# Arabidopsis thaliana XBAT35 Putative E3 ubiquitin-protein ligase XBAT35

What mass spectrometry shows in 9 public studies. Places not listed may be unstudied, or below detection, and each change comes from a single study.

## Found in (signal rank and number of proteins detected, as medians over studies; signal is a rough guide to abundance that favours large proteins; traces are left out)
* seedling; #2600 of 5000 (3 studies, 480 to 3800)
* root; #4500 of 7800 (2 studies, 4200 to 4800)
* seed; #5400 of 7800 (1 study)

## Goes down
* 24 h white light vs 0 h (etiolated), in whole seedlings of Arabidopsis thaliana Col-0 grown 3 days in the dark: 1.9× (n=3)
* 48 h white light vs 0 h (etiolated), in whole seedlings of Arabidopsis thaliana Col-0 grown 3 days in the dark: 3.6× (n=3)
* 72 h white light vs 0 h (etiolated), in whole seedlings of Arabidopsis thaliana Col-0 grown 3 days in the dark: 5.4× (n=3)
* 96 h white light vs 0 h (etiolated), in whole seedlings of Arabidopsis thaliana Col-0 grown 3 days in the dark: 6.4× (n=3)

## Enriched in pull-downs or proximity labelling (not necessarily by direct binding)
* TurboID-YFP-LTI6b pull-down vs no-bait background control, in Col-0, in streptavidin pull-downs from 5-day-old Arabidopsis thaliana whole seedlings: quantified only in Col-0 LTI6b bait (n=3)
* TurboID-YFP-LTI6b pull-down vs untagged Col-0 background, in streptavidin pull-downs from biotin-treated Col-0 seedlings expressing TurboID-YFP-LTI6b vs streptavidin pull-downs from biotin-treated Col-0 seedlings without TurboID construct: quantified only in LTI6b in Col-0 (n=3)
* TurboID-YFP-LTI6b pull-down vs untagged rhm1-1 background, in streptavidin pull-downs from biotin-treated rhm1-1 mutant seedlings expressing TurboID-YFP-LTI6b vs streptavidin pull-downs from biotin-treated rhm1-1 mutant seedlings without TurboID construct: quantified only in LTI6b in rhm1-1 (n=3)
* TurboID-ROP6 pull-down vs TurboID-YFP alone, both mock-treated, in streptavidin pull-downs from 7-day-old Arabidopsis thaliana seedlings expressing TurboID-Venus-ROP6 vs streptavidin pull-downs from 7-day-old Arabidopsis thaliana seedlings expressing TurboID-YFP: quantified only in ROP6 mock (n=3)
* NRL5-miniTurbo pull-down vs promoter-only YFP-miniTurbo, both on control plates, in miniTurbo proximity-labelling pull-downs from Arabidopsis thaliana seedlings: 3.4× (n=6)
* NRL5-miniTurbo pull-down vs promoter-only YFP-miniTurbo, both under low water potential, in miniTurbo proximity-labelling pull-downs from Arabidopsis thaliana seedlings: 4× (n=4)
* NRL5 P335L-miniTurbo pull-down vs promoter-only YFP-miniTurbo, both on control plates, in miniTurbo proximity-labelling pull-downs from Arabidopsis thaliana seedlings: 3.5× (n=6)